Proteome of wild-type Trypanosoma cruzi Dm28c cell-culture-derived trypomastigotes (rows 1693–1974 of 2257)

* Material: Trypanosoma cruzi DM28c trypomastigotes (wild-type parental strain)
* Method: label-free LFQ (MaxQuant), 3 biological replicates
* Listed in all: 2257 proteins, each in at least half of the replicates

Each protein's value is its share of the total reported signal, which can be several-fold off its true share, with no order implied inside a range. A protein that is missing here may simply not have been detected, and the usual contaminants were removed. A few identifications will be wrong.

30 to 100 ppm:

| gene | protein id | description |
| --- | --- | --- |
| BCY84_00604 | transcript=BCY84_00604_t1 | mucin-associated surface protein |
| BCY84_00845 | transcript=BCY84_00845_t1 | eukaryotic translation initiation factor 4e |
| BCY84_00937 | transcript=BCY84_00937_t1 | ubiquitin hydrolase CA |
| BCY84_00984 | transcript=BCY84_00984_t1 | unspecified product |
| BCY84_00994 | transcript=BCY84_00994_t1 | unspecified product |
| BCY84_01083 | transcript=BCY84_01083_t1 | unspecified product |
| BCY84_01353 | g11195.t1Proteinkinasedomain-containingp | unspecified product |
| BCY84_01531 | g2056.t1ChaperoneDnaJprotein | chaperone DNAJ protein |
| BCY84_01547 | transcript=BCY84_01547_t1 | unspecified product |
| BCY84_01595 | transcript=BCY84_01595_t1 | 3-phosphoglycerate kinase, glycosomal (PGKA) |
| BCY84_01682 | transcript=BCY84_01682_t1 | unspecified product |
| BCY84_01900 | transcript=BCY84_01900_t1 | mucin TcMUCII |
| BCY84_02012 | g4499.t1Proteinkinase | protein kinase |
| BCY84_02062 | transcript=BCY84_02062_t1 | unspecified product |
| BCY84_02959 | transcript=BCY84_02959_t1 | unspecified product |
| BCY84_03247 | transcript=BCY84_03247_t1 | unspecified product |
| BCY84_03282 | g15283.t1Signalrecognitionparticlerecept | unspecified product |
| BCY84_03435 | transcript=BCY84_03435_t1 | mucin-associated surface protein |
| BCY84_04220 | transcript=BCY84_04220_t1 | trans-sialidase |
| BCY84_05373 | g21100.t1CH_2domain-containingprotein | unspecified product |
| BCY84_07019 | transcript=BCY84_07019_t1 | unspecified product |
| BCY84_08326 | transcript=BCY84_08326_t1 | unspecified product |
| BCY84_08674 | transcript=BCY84_08674_t1 | mucin-associated surface protein |
| BCY84_08683 | g14761.t1Elongationfactor1-gamma(EF-1-ga | elongation factor 1-gamma (EF-1-gamma) |
| BCY84_08718 | transcript=BCY84_08718_t1 | mucin-associated surface protein |
| BCY84_10637 | transcript=BCY84_10637_t1 | unspecified product |
| BCY84_11204 | transcript=BCY84_11204_t1 | unspecified product |
| BCY84_11427 | transcript=BCY84_11427_t1 | unspecified product |
| BCY84_11557 | transcript=BCY84_11557_t1 | unspecified product |
| BCY84_11584 | transcript=BCY84_11584_t1 | peroxin 14 |
| BCY84_12516 | transcript=BCY84_12516_t1 | trans-sialidase |
| BCY84_12802 | transcript=BCY84_12802_t1 | unspecified product |
| BCY84_13412 | transcript=BCY84_13412_t1 | unspecified product |
| BCY84_14631 | transcript=BCY84_14631_t1 | unspecified product |
| BCY84_14660 | transcript=BCY84_14660_t1 | unspecified product |
| BCY84_15165 | g13853.t1Paraflagellarrodprotein3 | paraflagellar rod protein 3 (PAR3) |
| BCY84_15171 | transcript=BCY84_15171_t1 |  |
| BCY84_15328 | transcript=BCY84_15328_t1 | arginine N-methyltransferase |
| BCY84_15374 | transcript=BCY84_15374_t1 | unspecified product |
| BCY84_15972 | transcript=BCY84_15972_t1 | unspecified product |
| BCY84_16173 | transcript=BCY84_16173_t1 | unspecified product |
| BCY84_16194 | g15930.t1Dyneinheavychain | dynein heavy chain |
| BCY84_16236 | transcript=BCY84_16236_t1 | trans-sialidase |
| BCY84_16467 | transcript=BCY84_16467_t1 | unspecified product |
| BCY84_16742 | transcript=BCY84_16742_t1 | unspecified product |
| BCY84_17008 | g16788.t1PutativemucinTcMUCII_ToEvaluate | mucin TcMUCII |
| BCY84_18417 | transcript=BCY84_18417_t1 | unspecified product |
| BCY84_18526 | transcript=BCY84_18526_t1 | unspecified product |
| BCY84_18608 | transcript=BCY84_18608_t1 | unspecified product |
| BCY84_18645 | g11641.t1LysMdomain-containingprotein | unspecified product |
| BCY84_18997 | transcript=BCY84_18997_t1 | unspecified product |
| BCY84_19206 | g20701.t1Peroxisometargetingsignal1recep | peroxisome targeting signal 1 receptor (PEX5) |
| BCY84_19518 | g17737.t1Dyneinheavychain | dynein heavy chain |
| BCY84_19902 | transcript=BCY84_19902_t1 | unspecified product |
| BCY84_20425 | transcript=BCY84_20425_t1 | unspecified product |
| BCY84_20714 | transcript=BCY84_20714_t1 | unspecified product |
| BCY84_21119 | g21550.t1tRNA_lig_CPDdomain-containingpr | unspecified product |
| BCY84_21566 | transcript=BCY84_21566_t1 | DNA-directed RNA polymerase II subunit 2 |
| BCY84_21669 | transcript=BCY84_21669_t1 | unspecified product |
| C4B63_109g41 | transcript=C4B63_109g41-t42_1 | Trypomastigote, Alanine, Serine and Valine rich protein (TASV), subfamily C |
| C4B63_10g103 | transcript=C4B63_10g103-t42_1 | Hercynine oxygenase |
| C4B63_10g129 | transcript=C4B63_10g129-t42_1 | tryparedoxin 2 |
| C4B63_10g305 | transcript=C4B63_10g305-t42_1 | conserved hypothetical protein |
| C4B63_10g311 | transcript=C4B63_10g311-t42_1 | Nodulin-like |
| C4B63_10g436 | transcript=C4B63_10g436-t42_1 | SPFH domain / Band 7 family |
| C4B63_10g445 | transcript=C4B63_10g445-t42_1 | Elongation factor Ts, mitochondrial |
| C4B63_10g482 | transcript=C4B63_10g482-t42_1 | conserved hypothetical protein |
| C4B63_10g513 | g5047.t1C2DOCK-typedomain-containingprot | membrane associated protein |
| C4B63_111g12 | transcript=C4B63_111g12-t42_1 | trans-sialidase, Group V |
| C4B63_113g63 | transcript=C4B63_113g63-t42_1 | conserved hypothetical protein |
| C4B63_11g83 | transcript=C4B63_11g83-t42_1 | Eukaryotic translation initiation factor 3 subunit F |
| C4B63_127g37 | transcript=C4B63_127g37-t42_1 | conserved hypothetical protein |
| C4B63_128g51 | transcript=C4B63_128g51-t42_1 | NLR family CARD domain-containing protein 3 |
| C4B63_128g56 | transcript=C4B63_128g56-t42_1 | Nudix hydrolase 2 |
| C4B63_12g10 | transcript=C4B63_12g10-t42_1 | tubulin gamma chain |
| C4B63_12g255 | transcript=C4B63_12g255-t42_1 | conserved hypothetical protein |
| C4B63_12g28 | transcript=C4B63_12g28-t42_1 | RNA-binding protein |
| C4B63_12g318 | g7275.t1BSDdomain-containingprotein_ToEv | conserved hypothetical protei |
| C4B63_12g405 | transcript=C4B63_12g405-t42_1 | cytochrome P450 |
| C4B63_133g48 | transcript=C4B63_133g48-t42_1 | conserved hypothetical protein |
| C4B63_133g50 | transcript=C4B63_133g50-t42_1 | conserved hypothetical protein |
| C4B63_13g44 | transcript=C4B63_13g44-t42_1 | autophagocytosis associated protein |
| C4B63_142g9 | transcript=C4B63_142g9-t42_1 | heat shock protein DNAJ |
| C4B63_145g28 | transcript=C4B63_145g28-t42_1 | NADP-dependent alcohol hydrogenase |
| C4B63_14g37 | transcript=C4B63_14g37-t42_1 | conserved hypothetical protein |
| C4B63_14g55 | transcript=C4B63_14g55-t42_1 | hook complex protein, conserved |
| C4B63_158g35 | transcript=C4B63_158g35-t42_1 | trans-sialidase, Group II |
| C4B63_162g31 | transcript=C4B63_162g31-t42_1 | Double RNA binding domain protein 6A |
| C4B63_168g21 | transcript=C4B63_168g21-t42_1 | katanin |
| C4B63_168g31 | transcript=C4B63_168g31-t42_1 | dynein arm light chain |
| C4B63_16g295 | transcript=C4B63_16g295-t42_1 | RNA-binding protein |
| C4B63_17g176 | transcript=C4B63_17g176-t42_1 | serine carboxypeptidase S28 |
| C4B63_17g242 | transcript=C4B63_17g242-t42_1 | conserved hypothetical protein |
| C4B63_17g48 | transcript=C4B63_17g48-t42_1 | ubiquitin-conjugating enzyme E2 |
| C4B63_17g95 | transcript=C4B63_17g95-t42_1 | vacuolar sorting protein |
| C4B63_181g2 | transcript=C4B63_181g2-t42_1 | conserved hypothetical protein |
| C4B63_189g31 | transcript=C4B63_189g31-t42_1 | peroxin 12 |
| C4B63_18g173 | transcript=C4B63_18g173-t42_1 | conserved hypothetical protein |
| C4B63_18g20 | transcript=C4B63_18g20-t42_1 | Protein will die slowly |
| C4B63_18g23 | transcript=C4B63_18g23-t42_1 | class I nuclease-like protein |
| C4B63_18g250 | transcript=C4B63_18g250-t42_1 | chaperonin HSP60, mitochondrial precursor |
| C4B63_18g268 | transcript=C4B63_18g268-t42_1 | SH3 domain protein-like protein |
| C4B63_18g276 | transcript=C4B63_18g276-t42_1 | conserved hypothetical protein |
| C4B63_18g278 | transcript=C4B63_18g278-t42_1 | RNA-binding protein |
| C4B63_191g32 | transcript=C4B63_191g32-t42_1 | Cilia- and flagella-associated protein 43 |
| C4B63_192g26 | transcript=C4B63_192g26-t42_1 | conserved hypothetical protein |
| C4B63_195g5 | g11264.t1Putativeretrotransposonhotspot( | retrotransposon hot spot (RHS) protein |
| C4B63_197g26 | transcript=C4B63_197g26-t42_1 | trans-sialidase, Group V |
| C4B63_19g274 | transcript=C4B63_19g274-t42_1 | conserved hypothetical protein |
| C4B63_19g821c | transcript=C4B63_19g821c-t42_1 | dynein light chain |
| C4B63_1g23 | g6582.t1Uncharacterizedprotein | conserved hypothetical protein |
| C4B63_1g473 | transcript=C4B63_1g473-t42_1 | trans-sialidase |
| C4B63_1g68 | transcript=C4B63_1g68-t42_1 | Intraflagellar transport protein 25 |
| C4B63_1g756 | transcript=C4B63_1g756-t42_1 | surface protease GP63 |
| C4B63_1g81 | transcript=C4B63_1g81-t42_1 | Mucin-associated surface protein (MASP) |
| C4B63_204g13 | transcript=C4B63_204g13-t42_1 | N-acetyltransferase subunit Nat1 |
| C4B63_204g22 | transcript=C4B63_204g22-t42_1 | conserved hypothetical protein |
| C4B63_207g12 | g11615.t1Leucine-richrepeatprotein_ToEva | leucine-rich repeat protein (LRRP) |
| C4B63_21g114 | transcript=C4B63_21g114-t42_1 | oxidoreductase |
| C4B63_21g238 | transcript=C4B63_21g238-t42_1 | conserved hypothetical protein |
| C4B63_21g33 | transcript=C4B63_21g33-t42_1 | small GTP-binding protein Rab7 |
| C4B63_21g53 | transcript=C4B63_21g53-t42_1 | RNA-binding protein |
| C4B63_21g60 | transcript=C4B63_21g60-t42_1 | conserved hypothetical protein |
| C4B63_21g92 | g21070.t1Microtubule-associatedproteinJu | conserved hypothetical protein |
| C4B63_224g17 | transcript=C4B63_224g17-t42_1 | metacaspase |
| C4B63_22g95 | transcript=C4B63_22g95-t42_1 | conserved hypothetical protein |
| C4B63_23g209 | transcript=C4B63_23g209-t42_1 | conserved hypothetical protein |
| C4B63_23g218 | transcript=C4B63_23g218-t42_1 | conserved hypothetical protein |
| C4B63_23g224 | transcript=C4B63_23g224-t42_1 | conserved hypothetical protein |
| C4B63_24g248 | transcript=C4B63_24g248-t42_1 | conserved hypothetical protein |
| C4B63_24g260 | transcript=C4B63_24g260-t42_1 | Mucin-associated surface protein (MASP) |
| C4B63_24g280 | transcript=C4B63_24g280-t42_1 | conserved hypothetical protein |
| C4B63_25g105 | transcript=C4B63_25g105-t42_1 | ATP-dependent helicase(fragment) |
| C4B63_25g206 | transcript=C4B63_25g206-t42_1 | hydrolase, alpha/beta fold family |
| C4B63_25g221 | transcript=C4B63_25g221-t42_1 | UDP-sugar pyrophosphorylase |
| C4B63_25g229 | transcript=C4B63_25g229-t42_1 | conserved hypothetical protein |
| C4B63_25g252 | transcript=C4B63_25g252-t42_1 | myo-inositol-1(or 4)-monophosphatase 1 |
| C4B63_25g290 | transcript=C4B63_25g290-t42_1 | 60S ribosomal protein |
| C4B63_26g146 | transcript=C4B63_26g146-t42_1 | retrotransposon hot spot (RHS) protein |
| C4B63_26g197 | transcript=C4B63_26g197-t42_1 | conserved hypothetical protein |
| C4B63_26g243 | transcript=C4B63_26g243-t42_1 | nucleobase transporter |
| C4B63_26g266 | transcript=C4B63_26g266-t42_1 | E1-like ubiquitin-activating enzyme |
| C4B63_26g303 | transcript=C4B63_26g303-t42_1 | conserved hypothetical protein |
| C4B63_27g211 | transcript=C4B63_27g211-t42_1 | conserved hypothetical protein |
| C4B63_28g104 | transcript=C4B63_28g104-t42_1 | conserved hypothetical protein |
| C4B63_28g33 | transcript=C4B63_28g33-t42_1 | conserved hypothetical protein |
| C4B63_28g38 | transcript=C4B63_28g38-t42_1 | WD40/YVTN repeat-like-containing protein |
| C4B63_28g47 | transcript=C4B63_28g47-t42_1 | Serine/threonine-protein phosphatase 4 regulatory subunit 4 |
| C4B63_28g62 | transcript=C4B63_28g62-t42_1 | GPI ethanolamine phosphate transferase 3 |
| C4B63_28g81 | transcript=C4B63_28g81-t42_1 | conserved hypothetical protein |
| C4B63_28g98 | transcript=C4B63_28g98-t42_1 | aldo/keto reductase |
| C4B63_2g105 | transcript=C4B63_2g105-t42_1 | conserved hypothetical protein |
| C4B63_2g150 | transcript=C4B63_2g150-t42_1 | conserved hypothetical protein |
| C4B63_2g224 | transcript=C4B63_2g224-t42_1 | Zinc finger MYND domain-containing protein 12 |
| C4B63_2g299 | transcript=C4B63_2g299-t42_1 | conserved hypothetical protein |
| C4B63_2g335 | transcript=C4B63_2g335-t42_1 | conserved hypothetical protein |
| C4B63_2g357 | transcript=C4B63_2g357-t42_1 | CAAX prenyl protease 1 |
| C4B63_2g442 | transcript=C4B63_2g442-t42_1 | Mitochondrial SSU ribosomal protein |
| C4B63_2g524 | transcript=C4B63_2g524-t42_1 | Charged multivesicular body protein 3 |
| C4B63_2g553 | transcript=C4B63_2g553-t42_1 | Programmed cell death 6-interacting protein |
| C4B63_2g823 | transcript=C4B63_2g823-t42_1 | acyl-CoA dehydrogenase |
| C4B63_305g8 | transcript=C4B63_305g8-t42_1 | trans-sialidase, Group II |
| C4B63_30g136 | transcript=C4B63_30g136-t42_1 | conserved hypothetical protein |
| C4B63_30g174 | transcript=C4B63_30g174-t42_1 | conserved hypothetical protein |
| C4B63_30g274 | transcript=C4B63_30g274-t42_1 | rac serine-threonine kinase |
| C4B63_30g285 | transcript=C4B63_30g285-t42_1 | conserved hypothetical protein |
| C4B63_31g109 | transcript=C4B63_31g109-t42_1 | ribose-phosphate pyrophosphokinase |
| C4B63_31g219 | transcript=C4B63_31g219-t42_1 | Eukaryotic translation initiation factor 2A |
| C4B63_32g12 | transcript=C4B63_32g12-t42_1 | High-temperature-induced dauer-formation protein |
| C4B63_32g198 | transcript=C4B63_32g198-t42_1 | conserved hypothetical protein |
| C4B63_33g571c | transcript=C4B63_33g571c-t42_1 | conserved hypothetical protein |
| C4B63_34g315 | transcript=C4B63_34g315-t42_1 |  |
| C4B63_34g316 | transcript=C4B63_34g316-t42_1 | conserved hypothetical protein |
| C4B63_358g1 | transcript=C4B63_358g1-t42_1 | dihydrolipoamide dehydrogenase |
| C4B63_35g191 | transcript=C4B63_35g191-t42_1 | 6-phosphogluconolactonase |
| C4B63_36g118 | transcript=C4B63_36g118-t42_1 | Mucin-associated surface protein (MASP) |
| C4B63_36g310 | transcript=C4B63_36g310-t42_1 | Mucin-associated surface protein (MASP) |
| C4B63_36g364 | transcript=C4B63_36g364-t42_1 | trans-sialidase, Group V |
| C4B63_38g298 | transcript=C4B63_38g298-t42_1 | WD repeat-containing protein 92 |
| C4B63_38g320c | transcript=C4B63_38g320c-t42_1 | conserved hypothetical protein |
| C4B63_38g40 | transcript=C4B63_38g40-t42_1 | Reticulocyte-binding protein 2 homolog a |
| C4B63_39g233 | transcript=C4B63_39g233-t42_1 | trans-sialidase, Group V |
| C4B63_39g306 | transcript=C4B63_39g306-t42_1 | calmodulin |
| C4B63_39g311 | transcript=C4B63_39g311-t42_1 | conserved hypothetical protein |
| C4B63_39g340 | transcript=C4B63_39g340-t42_1 | replication factor C, subunit 4 |
| C4B63_3g1116 | transcript=C4B63_3g1116-t42_1 | Uncharacterized membrane protein C365.16 |
| C4B63_3g760 | transcript=C4B63_3g760-t42_1 | trans-sialidase, Group V |
| C4B63_402g15 | transcript=C4B63_402g15-t42_1 | UDP-Gal or UDP-GlcNAc-dependent glycosyltransferase |
| C4B63_40g121 | transcript=C4B63_40g121-t42_1 | aldehyde dehydrogenase |
| C4B63_40g133 | transcript=C4B63_40g133-t42_1 | Casein kinase II subunit beta |
| C4B63_42g170 | transcript=C4B63_42g170-t42_1 | conserved hypothetical protein |
| C4B63_42g192 | transcript=C4B63_42g192-t42_1 | N-alpha-acetyltransferase 25, NatB auxiliary subunit |
| C4B63_42g206 | transcript=C4B63_42g206-t42_1 | conserved hypothetical protein |
| C4B63_42g223 | transcript=C4B63_42g223-t42_1 | TBC1 domain family member 23 |
| C4B63_42g262 | transcript=C4B63_42g262-t42_1 | trans-sialidase, Group VIII |
| C4B63_42g269 | transcript=C4B63_42g269-t42_1 | retrotransposon hot spot protein (RHS) |
| C4B63_42g49 | transcript=C4B63_42g49-t42_1 | Protein aardvark |
| C4B63_43g143 | transcript=C4B63_43g143-t42_1 | protein kinase |
| C4B63_43g156 | transcript=C4B63_43g156-t42_1 | choline dehydrogenase |
| C4B63_44g103 | transcript=C4B63_44g103-t42_1 | Non-canonical purine NTP phosphatase |
| C4B63_44g149 | transcript=C4B63_44g149-t42_1 | conserved hypothetical protein |
| C4B63_45g227 | transcript=C4B63_45g227-t42_1 | conserved hypothetical protein |
| C4B63_45g229 | transcript=C4B63_45g229-t42_1 | conserved hypothetical protein |
| C4B63_45g80 | transcript=C4B63_45g80-t42_1 | conserved hypothetical protein |
| C4B63_45g91 | g8876.t1SEL1protein | Protein sel-1 homolog 2 |
| C4B63_47g105 | transcript=C4B63_47g105-t42_1 | acetyltransferase |
| C4B63_47g113 | transcript=C4B63_47g113-t42_1 | protein kinase |
| C4B63_47g35 | g14187.t1Lysosomalalpha-mannosidase | lysosomal alpha-mannosidase precursor |
| C4B63_47g71 | transcript=C4B63_47g71-t42_1 | Voltage-dependent calcium channel subunit |
| C4B63_48g160 | transcript=C4B63_48g160-t42_1 | mitochondrial RNA binding complex 1 subunit |
| C4B63_49g113 | transcript=C4B63_49g113-t42_1 | F-box and WD40 domain containing protein |
| C4B63_4g103 | transcript=C4B63_4g103-t42_1 | intraflagellar transport protein 140 |
| C4B63_4g147 | transcript=C4B63_4g147-t42_1 | Signal recognition particle 19 kDa protein |
| C4B63_4g176 | transcript=C4B63_4g176-t42_1 | Zn-finger in Ran binding protein and others/FYVE zinc-finger |
| C4B63_4g229 | transcript=C4B63_4g229-t42_1 | conserved hypothetical protein |
| C4B63_4g347 | transcript=C4B63_4g347-t42_1 | conserved hypothetical protein |
| C4B63_4g488 | transcript=C4B63_4g488-t42_1 | Ankyrin repeats (3 copies) |
| C4B63_4g65 | transcript=C4B63_4g65-t42_1 | multiprotein-bridging factor 1 |
| C4B63_4g96 | transcript=C4B63_4g96-t42_1 | Protein SEY1 homolog |
| C4B63_51g92 | transcript=C4B63_51g92-t42_1 | Coiled-coil domain-containing protein 124 homolog |
| C4B63_51g96 | transcript=C4B63_51g96-t42_1 | UPF0301 protein BT 1078 |
| C4B63_52g30 | transcript=C4B63_52g30-t42_1 | conserved hypothetical protein |
| C4B63_52g53 | transcript=C4B63_52g53-t42_1 | Coiled-coil domain-containing protein 113 |
| C4B63_52g54 | transcript=C4B63_52g54-t42_1 | conserved hypothetical protein |
| C4B63_53g155 | transcript=C4B63_53g155-t42_1 | Signal peptidase complex subunit SPC3 |
| C4B63_53g228 | g3918.t1Putativetrans-sialidase | trans-sialidase, Group V |
| C4B63_54g179 | transcript=C4B63_54g179-t42_1 | 2-oxoisovalerate dehydrogenase beta subunit, mitochondrial precursor |
| C4B63_54g19 | transcript=C4B63_54g19-t42_1 | 3-keto-dihydrosphingosine reductase |
| C4B63_54g47 | transcript=C4B63_54g47-t42_1 | SNF-7-like protein |
| C4B63_54g57 | transcript=C4B63_54g57-t42_1 | vacuolar ATP synthase subunit d |
| C4B63_55g59 | transcript=C4B63_55g59-t42_1 | conserved hypothetical protein |
| C4B63_56g64 | transcript=C4B63_56g64-t42_1 | Present in the outer mitochondrial membrane proteome 37 |
| C4B63_56g88 | transcript=C4B63_56g88-t42_1 | Zinc finger C2HC domain-containing protein 1C |
| C4B63_57g111 | transcript=C4B63_57g111-t42_1 | RNA editing 3 terminal uridylyl transferase 1 |
| C4B63_59g118 | transcript=C4B63_59g118-t42_1 | phosphoribosylpyrophosphate synthetase |
| C4B63_59g124 | transcript=C4B63_59g124-t42_1 | MRB1 complex subunit MRB3010 |
| C4B63_5g39 | transcript=C4B63_5g39-t42_1 | Mucin-associated surface protein (MASP) |
| C4B63_60g117 | transcript=C4B63_60g117-t42_1 | dihydroorotate dehydrogenase |
| C4B63_63g51 | transcript=C4B63_63g51-t42_1 | Dynein regulatory complex protein 1 |
| C4B63_63g86 | transcript=C4B63_63g86-t42_1 | ATP-binding cassette protein subfamily G |
| C4B63_69g154 | transcript=C4B63_69g154-t42_1 | conserved hypothetical protein |
| C4B63_69g19 | transcript=C4B63_69g19-t42_1 | exopolyphosphatase |
| C4B63_69g53 | transcript=C4B63_69g53-t42_1 | conserved hypothetical protein |
| C4B63_6g147 | transcript=C4B63_6g147-t42_1 | conserved hypothetical protein |
| C4B63_6g269 | transcript=C4B63_6g269-t42_1 | Eukaryotic translation initiation factor 4E-4(fragment) |
| C4B63_6g444 | transcript=C4B63_6g444-t42_1 | phosphonopyruvate decarboxylase |
| C4B63_6g487 | transcript=C4B63_6g487-t42_1 | conserved hypothetical protein |
| C4B63_70g62 | transcript=C4B63_70g62-t42_1 | Radial spoke head 10 homolog B |
| C4B63_72g19 | transcript=C4B63_72g19-t42_1 | trans-sialidase, Group II |
| C4B63_76g130 | transcript=C4B63_76g130-t42_1 | conserved hypothetical protein |
| C4B63_76g60 | transcript=C4B63_76g60-t42_1 | N-acetyltransferase |
| C4B63_78g40 | transcript=C4B63_78g40-t42_1 | conserved hypothetical protein |
| C4B63_7g145 | transcript=C4B63_7g145-t42_1 | conserved hypothetical protein |
| C4B63_7g172 | transcript=C4B63_7g172-t42_1 | conserved hypothetical protein |
| C4B63_7g209 | transcript=C4B63_7g209-t42_1 | Ribonuclease P protein subunit p25-like protein |
| C4B63_7g353 | transcript=C4B63_7g353-t42_1 | conserved hypothetical protein |
| C4B63_7g356 | transcript=C4B63_7g356-t42_1 | serine-palmitoyl-CoA transferase |
| C4B63_7g399 | transcript=C4B63_7g399-t42_1 | conserved hypothetical protein |
| C4B63_80g59 | transcript=C4B63_80g59-t42_1 | retrotransposon hot spot protein (RHS) |
| C4B63_83g68 | g2599.t1PPM-typephosphatasedomain-contai | protein phosphatase 2C |
| C4B63_85g64 | transcript=C4B63_85g64-t42_1 | DNA-damage inducible protein DDI1-like protein |
| C4B63_86g53 | transcript=C4B63_86g53-t42_1 | Kinesin-13 6 |
| C4B63_87g38 | transcript=C4B63_87g38-t42_1 | protein phosphatase 2A, regulatory subunit B |
| C4B63_8g186 | transcript=C4B63_8g186-t42_1 | trans-sialidase |
| C4B63_8g194 | transcript=C4B63_8g194-t42_1 | conserved hypothetical protein |
| C4B63_8g285 | transcript=C4B63_8g285-t42_1 | trans-sialidase, Group V |
| C4B63_8g47 | transcript=C4B63_8g47-t42_1 | telomerase component(fragment) |
| C4B63_8g560 | transcript=C4B63_8g560-t42_1 | Adenine phosphoribosyltransferase |
| C4B63_90g47 | transcript=C4B63_90g47-t42_1 | UPF0652 protein |
| C4B63_92g60 | transcript=C4B63_92g60-t42_1 | conserved hypothetical protein |
| C4B63_94g56 | transcript=C4B63_94g56-t42_1 | conserved hypothetical protein |
| C4B63_95g32 | transcript=C4B63_95g32-t42_1 | conserved hypothetical protein |
| C4B63_99g106 | transcript=C4B63_99g106-t42_1 | monothiol glutaredoxin |
| C4B63_9g2075c | transcript=C4B63_9g2075c-t42_1 | small nuclear ribonucleoprotein SmD2 |
| C4B63_9g249 | transcript=C4B63_9g249-t42_1 | conserved hypothetical protein |
| C4B63_9g455 | transcript=C4B63_9g455-t42_1 | GPI transamidase component Tta1 |
| C4B63_9g483 | transcript=C4B63_9g483-t42_1 | mitochondrial RNA binding complex 1 subunit |
| g10812.t1Putativetrans-sialidase | g10812.t1Putativetrans-sialidase | g10812.t1Putative trans-sialidase, Group VIII |
| g11715.t1Importin-11 | g11715.t1Importin-11 |  |
| g15211.t1SETdomain-containingprotein_pos | g15211.t1SETdomain-containingprotein_pos | g15211.t1SET domain-containing protein_posiblePseudogene |
| g17449.t1Putativeantigenicprotein_posibl | g17449.t1Putativeantigenicprotein_posibl | g17449.t1Putative antigenic protein_posiblePseudogene |
| g9797.t1Trans-sialidase | g9797.t1Trans-sialidase | putative |